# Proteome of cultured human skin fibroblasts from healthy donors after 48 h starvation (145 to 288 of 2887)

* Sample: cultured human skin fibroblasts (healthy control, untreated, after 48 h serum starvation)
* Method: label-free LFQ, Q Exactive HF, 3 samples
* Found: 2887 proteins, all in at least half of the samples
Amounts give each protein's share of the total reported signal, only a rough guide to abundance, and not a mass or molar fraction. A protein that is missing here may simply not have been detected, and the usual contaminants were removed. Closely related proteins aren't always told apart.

| gene name | protein id | protein name | amount (%) |
| --- | --- | --- | --- |
| EEF1G | P26641 | Elongation factor 1-gamma | 0.1 |
| CAPNS1 | P04632 | Calpain small subunit 1 | 0.1 |
| SH3BGRL3 | Q9H299 | SH3 domain-binding glutamic acid-rich-like protein 3 | 0.1 |
| MYL12B | O14950 | Myosin regulatory light chain 12B | 0.099 |
| rap1b | Q6TEN1 | Ras-related protein Rap-1b | 0.098 |
| RCN1 | Q15293 | Reticulocalbin-1 | 0.097 |
| CAVIN3 | Q969G5 | Caveolae-associated protein 3 | 0.097 |
| RPL6 | Q02878 | Large ribosomal subunit protein eL6 | 0.095 |
| RRBP1 | Q9P2E9 | Ribosome-binding protein 1 | 0.095 |
| RPS7 | P62081 | Small ribosomal subunit protein eS7 | 0.094 |
| PEBP1 | P30086 | Phosphatidylethanolamine-binding protein 1 | 0.093 |
| COL1A2 | P08123 | Collagen alpha-2(I) chain | 0.093 |
| HNRNPM | P52272 | Heterogeneous nuclear ribonucleoprotein M | 0.093 |
| VDAC1 | P21796 | Non-selective voltage-gated ion channel VDAC1 | 0.093 |
| WDR1 | O75083 | WD repeat-containing protein 1 | 0.092 |
| PRKCSH | P14314 | Glucosidase 2 subunit beta | 0.092 |
| FKBP9 | O95302 | Peptidyl-prolyl cis-trans isomerase FKBP9 | 0.091 |
| PRKDC | P78527 | DNA-dependent protein kinase catalytic subunit | 0.091 |
| calm1a | Q6PI52 | Calmodulin | 0.091 |
| SND1 | Q7KZF4 | Staphylococcal nuclease domain-containing protein 1 | 0.091 |
| HSPA6 | P17066 | Heat shock 70 kDa protein 6 | 0.091 |
| AKR1B1 | P15121 | Aldo-keto reductase family 1 member B1 | 0.09 |
| CS | O75390 | Citrate synthase, mitochondrial | 0.087 |
| NIBAN2 | Q96TA1 | Protein Niban 2 | 0.087 |
| ACAT1 | P24752 | Acetyl-CoA acetyltransferase, mitochondrial | 0.087 |
| SERPINE2 | P07093 | Glia-derived nexin | 0.087 |
| UGGT1 | Q9NYU2 | UDP-glucose:glycoprotein glucosyltransferase 1 | 0.086 |
| SEPTIN9 | Q9UHD8 | Septin-9 | 0.086 |
| TXN | P10599 | Thioredoxin | 0.086 |
| GBA1 | P04062 | Lysosomal acid glucosylceramidase | 0.086 |
| PDCD6IP | Q8WUM4 | Programmed cell death 6-interacting protein | 0.085 |
| SEPTIN7 | Q16181 | Septin-7 | 0.085 |
| YWHAG | P61981 | 14-3-3 protein gamma | 0.084 |
| ACADVL | P49748 | Very long-chain specific acyl-CoA dehydrogenase, mitochondrial | 0.084 |
| PARK7 | Q99497 | Parkinson disease protein 7 | 0.084 |
| CAPN2 | P17655 | Calpain-2 catalytic subunit | 0.083 |
| ARHGDIA | P52565 | Rho GDP-dissociation inhibitor 1 | 0.083 |
| HLA-A | P04439 | HLA class I histocompatibility antigen, A alpha chain | 0.082 |
| ATP2B4 | P23634 | Plasma membrane calcium-transporting ATPase 4 | 0.081 |
| HNRNPA1/HNRNPA1L2 | P09651 | Heterogeneous nuclear ribonucleoprotein A1 | 0.081 |
| Rpsa | P14206 | Small ribosomal subunit protein uS2 | 0.081 |
| RPS3 | P23396 | Small ribosomal subunit protein uS3 | 0.08 |
| G6PD | P11413 | Glucose-6-phosphate 1-dehydrogenase | 0.08 |
| PTBP1 | P26599 | Polypyrimidine tract-binding protein 1 | 0.08 |
| FASN | P49327 | Fatty acid synthase | 0.08 |
| FSCN1 | Q16658 | Fascin | 0.079 |
| HSPE1 | P61604 | 10 kDa heat shock protein, mitochondrial | 0.079 |
| CD44 | P16070 | CD44 antigen | 0.079 |
| TXNDC5 | Q8NBS9 | Thioredoxin domain-containing protein 5 | 0.078 |
| GBE1 | Q04446 | 1,4-alpha-glucan-branching enzyme | 0.078 |
| CCT2 | P78371 | T-complex protein 1 subunit beta | 0.077 |
| TXNRD1 | Q16881 | Thioredoxin reductase 1, cytoplasmic | 0.077 |
| NAMPT | P43490 | Nicotinamide phosphoribosyltransferase | 0.077 |
| ACTR3 | P61158 | Actin-related protein 3 | 0.076 |
| SQOR | Q9Y6N5 | Sulfide:quinone oxidoreductase, mitochondrial | 0.075 |
| ACLY | P53396 | ATP-citrate synthase | 0.075 |
| AP2B1 | P63010 | AP-2 complex subunit beta | 0.075 |
| HSD17B4 | P51659 | Peroxisomal multifunctional enzyme type 2 | 0.075 |
| RAB7A | P51149 | Ras-related protein Rab-7a | 0.074 |
| HDLBP | Q00341 | Vigilin | 0.074 |
| SEC22B | O75396 | Vesicle-trafficking protein SEC22b | 0.074 |
| RPL4 | P36578 | Large ribosomal subunit protein uL4 | 0.074 |
| FAP | Q12884 | Prolyl endopeptidase FAP | 0.073 |
| RPS2 | P15880 | Small ribosomal subunit protein uS5 | 0.073 |
| RPL7 | P18124 | Large ribosomal subunit protein uL30 | 0.073 |
| MAP1B | P46821 | Microtubule-associated protein 1B | 0.073 |
| PGD | P52209 | 6-phosphogluconate dehydrogenase, decarboxylating | 0.073 |
| EIF5A | P63241 | Eukaryotic translation initiation factor 5A-1 | 0.073 |
| PRDX5 | P30044 | Peroxiredoxin-5, mitochondrial | 0.073 |
| NCL | P19338 | Nucleolin | 0.072 |
| ARPC2 | O15144 | Actin-related protein 2/3 complex subunit 2 | 0.072 |
| ALDH1L2 | Q3SY69 | Mitochondrial 10-formyltetrahydrofolate dehydrogenase | 0.071 |
| CLIC4 | Q9Y696 | Chloride intracellular channel protein 4 | 0.071 |
| NNMT | P40261 | Nicotinamide N-methyltransferase | 0.07 |
| KPNB1 | Q14974 | Importin subunit beta-1 | 0.07 |
| ATP5PO | P48047 | ATP synthase peripheral stalk subunit OSCP, mitochondrial | 0.069 |
| MYO1B | O43795 | Unconventional myosin-Ib | 0.069 |
| ATP6V1A | P38606 | V-type proton ATPase catalytic subunit A | 0.069 |
| RCN3 | Q96D15 | Reticulocalbin-3 | 0.069 |
| HNRNPA2B1 | P22626 | Heterogeneous nuclear ribonucleoproteins A2/B1 | 0.069 |
| ADH5 | P11766 | Alcohol dehydrogenase class-3 | 0.069 |
| COL12A1 | Q99715 | Collagen alpha-1(XII) chain | 0.069 |
| PDGFRB | P09619 | Platelet-derived growth factor receptor beta | 0.068 |
| RPS18 | P62269 | Small ribosomal subunit protein uS13 | 0.068 |
| TUFM | P49411 | Elongation factor Tu, mitochondrial | 0.068 |
| PCYOX1 | Q9UHG3 | Prenylcysteine oxidase 1 | 0.068 |
| WARS1 | P23381 | Tryptophan--tRNA ligase, cytoplasmic | 0.068 |
| CAPG | P40121 | Macrophage-capping protein | 0.067 |
| HNRNPU | Q00839 | Heterogeneous nuclear ribonucleoprotein U | 0.067 |
| CTTN | Q14247 | Src substrate cortactin | 0.067 |
| XRCC5 | P13010 | X-ray repair cross-complementing protein 5 | 0.067 |
| COL6A2 | P12110 | Collagen alpha-2(VI) chain | 0.066 |
| MDH1 | P40925 | Malate dehydrogenase, cytoplasmic | 0.066 |
| HYOU1 | Q9Y4L1 | Hypoxia up-regulated protein 1 | 0.066 |
| DDOST | P39656 | Dolichyl-diphosphooligosaccharide--protein glycosyltransferase 48 kDa subunit | 0.066 |
| RPL3 | P39023 | Large ribosomal subunit protein uL3 | 0.066 |
| ESYT1 | Q9BSJ8 | Extended synaptotagmin-1 | 0.066 |
| GNB1 | P62873 | Guanine nucleotide-binding protein G(I)/G(S)/G(T) subunit beta-1 | 0.065 |
| CSTB | P04080 | Cystatin-B | 0.065 |
| ASPH | Q12797 | Aspartyl/asparaginyl beta-hydroxylase | 0.065 |
| ATL3 | Q6DD88 | Atlastin-3 | 0.065 |
| P4HA2 | O15460 | Prolyl 4-hydroxylase subunit alpha-2 | 0.064 |
| H1-2 | P16403 | Histone H1.2 | 0.064 |
| Arf1 | P84079 | ADP-ribosylation factor 1 | 0.064 |
| RPL7A | P62424 | Large ribosomal subunit protein eL8 | 0.064 |
| CCT4 | P50991 | T-complex protein 1 subunit delta | 0.063 |
| LRPPRC | P42704 | Leucine-rich PPR motif-containing protein, mitochondrial | 0.063 |
| BASP1 | P80723 | Brain acid soluble protein 1 | 0.062 |
| RPS8 | P62241 | Small ribosomal subunit protein eS8 | 0.062 |
| PPL | O60437 | Periplakin | 0.062 |
| RPS3A | P61247 | Small ribosomal subunit protein eS1 | 0.062 |
| EEF1D | P29692 | Elongation factor 1-delta | 0.061 |
| CAND1 | Q86VP6 | Cullin-associated NEDD8-dissociated protein 1 | 0.061 |
| ACTR2 | P61160 | Actin-related protein 2 | 0.061 |
| NT5E | P21589 | 5'-nucleotidase | 0.06 |
| RNH1 | P13489 | Ribonuclease inhibitor | 0.06 |
| ARHGAP1 | Q07960 | Rho GTPase-activating protein 1 | 0.06 |
| RPS4X | P62701 | Small ribosomal subunit protein eS4, X isoform | 0.06 |
| PGRMC1 | O00264 | Membrane-associated progesterone receptor component 1 | 0.06 |
| AARS1 | P49588 | Alanine--tRNA ligase, cytoplasmic | 0.059 |
| ATP2A2 | P16615 | Sarcoplasmic/endoplasmic reticulum calcium ATPase 2 | 0.059 |
| EPRS1 | P07814 | Bifunctional glutamate/proline--tRNA ligase | 0.059 |
| AKAP12 | Q02952 | A-kinase anchor protein 12 | 0.059 |
| RAN | P62826 | GTP-binding nuclear protein Ran | 0.059 |
| ITGAV | P06756 | Integrin alpha-V | 0.059 |
| MYH10 | P35580 | Myosin-10 | 0.057 |
| GNAI2 | P04899 | Guanine nucleotide-binding protein G(i) subunit alpha-2 | 0.057 |
| TMEM43 | Q9BTV4 | Transmembrane protein 43 | 0.057 |
| CCT3 | P49368 | T-complex protein 1 subunit gamma | 0.057 |
| PHGDH | O43175 | D-3-phosphoglycerate dehydrogenase | 0.057 |
| SNX9 | Q9Y5X1 | Sorting nexin-9 | 0.057 |
| SET/SETSIP | Q01105 | Protein SET | 0.057 |
| PRDX3 | P30048 | Thioredoxin-dependent peroxide reductase, mitochondrial | 0.056 |
| ANXA4 | P09525 | Annexin A4 | 0.056 |
| AP2A1 | O95782 | AP-2 complex subunit alpha-1 | 0.056 |
| CCT5 | P48643 | T-complex protein 1 subunit epsilon | 0.056 |
| FKBP10 | Q96AY3 | Peptidyl-prolyl cis-trans isomerase FKBP10 | 0.056 |
| UGP2 | Q16851 | UTP--glucose-1-phosphate uridylyltransferase | 0.056 |
| RPS9 | P46781 | Small ribosomal subunit protein uS4 | 0.056 |
| LASP1 | Q14847 | LIM and SH3 domain protein 1 | 0.055 |
| P4HA1 | P13674 | Prolyl 4-hydroxylase subunit alpha-1 | 0.055 |
| ETFA | P13804 | Electron transfer flavoprotein subunit alpha, mitochondrial | 0.055 |
| TCP1 | P17987 | T-complex protein 1 subunit alpha | 0.055 |
| RPS27A | P62979 | Ubiquitin-ribosomal protein eS31 fusion protein | 0.055 |